Fatty acid synthase beta subunit dehydratase (cel-2) in Neurospora crassa

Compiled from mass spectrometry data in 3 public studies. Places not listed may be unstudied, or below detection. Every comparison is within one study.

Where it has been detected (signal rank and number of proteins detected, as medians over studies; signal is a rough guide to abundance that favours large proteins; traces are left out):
  mycelium; no. 2 of 3600 (1 study)
  conidia; no. 3 of 3600 (1 study)
  cultured cells; no. 20 of 3200 (2 studies, 6 to 35)